GlnRS – Probable glutamine--tRNA ligase in Drosophila melanogaster

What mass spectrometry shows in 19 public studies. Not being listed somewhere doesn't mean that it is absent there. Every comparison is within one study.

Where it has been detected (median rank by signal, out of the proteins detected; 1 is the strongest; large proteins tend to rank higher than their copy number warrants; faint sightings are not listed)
• preblastoderm embryo extract [rank 160 of 2500 (1 study)]
• S2R+ cells [rank 320 of 4200 (1 study)]
• testis [rank 940 of 5700 (1 study)]
• embryo [rank 520 of 1600 (1 study)]
• prepupa [rank 1200 of 6900 (1 study)]
• larva [rank 1100 of 5100 (2 studies, 720 to 1500)]
• S2 cells [rank 570 of 1400 (1 study)]
• S2 cells (Drosophila melanogaster with Cricket paralysis virus) [rank 580 of 1400 (1 study)]
• midgut [rank 790 of 2400 (1 study)]
• male accessory gland [rank 620 of 1500 (1 study)]
• flight muscle [rank 930 of 2200 (1 study)]
• whole body [rank 1600 of 4900 (2 studies, 1100 to 2000)]
• head [rank 1900 of 5300 (3 studies, 1500 to 2100)]

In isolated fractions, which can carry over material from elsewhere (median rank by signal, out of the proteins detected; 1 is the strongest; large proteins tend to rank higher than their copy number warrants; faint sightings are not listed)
• ovarian somatic cells, chromatin [rank 120 of 690 (1 study)]
• L2-4 cells, soluble nuclear extract [rank 510 of 3800 (1 study)]
• L2-4 cells, chromatin [rank 580 of 3400 (1 study)]
• L2-4 cells, cytoplasm [rank 590 of 3300 (1 study)]
• L2-4 cells, membranes [rank 700 of 3900 (1 study)]
• S2 cells, lipid droplets [rank 750 of 4100 (1 study)]

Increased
• dissected guts of adult female Drosophila melanogaster; P. entomophila infection (16 h) vs uninfected: 1.5-fold (n=5)

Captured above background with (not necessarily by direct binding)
• NeutrAvidin pull-downs of biotinylated proteins from fat body of Drosophila melanogaster larvae 6 h after wing imaginal disc ablation; Golgi Mgat2-TurboID vs cytosolic V5-TurboID labeling: 18-fold (n=3)
• NeutrAvidin pull-downs of biotinylated proteins from fat body of Drosophila melanogaster larvae 6 h after wing imaginal disc ablation; Golgi Mgat2-TurboID vs lacZ without TurboID: quantified only in Golgi Mgat2-TurboID (n=3)
• NeutrAvidin pull-downs of biotinylated proteins from fat body of Drosophila melanogaster larvae 6 h after wing imaginal disc ablation; cytosolic V5-TurboID vs lacZ without TurboID: quantified only in cytosolic V5-TurboID (n=3)